== Pseudomonas aeruginosa PA4200 Metallo-beta-lactamase domain-containing protein ==

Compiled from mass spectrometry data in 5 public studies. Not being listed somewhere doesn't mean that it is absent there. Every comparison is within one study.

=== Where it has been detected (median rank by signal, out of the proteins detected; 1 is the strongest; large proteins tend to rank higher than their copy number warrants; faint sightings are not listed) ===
cultured cells	rank 1500 of 3300 (4 studies, 700 to 1700)
cultured cells (Pseudomonas aeruginosa with Pseudomonas phage WCHPA-P1)	rank 2200 of 3400 (1 study)

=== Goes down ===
hydrogen peroxide (2 h) vs untreated 2 h control [Pseudomonas aeruginosa clinical isolate LESB58 grown in cation-adjusted Mueller-Hinton broth]: 2.2× (n=4)
oxaborole-resistant mutant 5 vs wild type [Pseudomonas aeruginosa cultured in LB medium to early stationary phase]: 1.8× (n=4)
oxaborole-resistant mutant 7 vs wild type [Pseudomonas aeruginosa cultured in LB medium to early stationary phase]: 1.8× (n=4)
oxaborole-resistant mutant 10 vs wild type [Pseudomonas aeruginosa cultured in LB medium to early stationary phase]: 1.9× (n=4)
oxaborole-resistant mutant 11 vs wild type [Pseudomonas aeruginosa cultured in LB medium to early stationary phase]: 2.3× (n=4)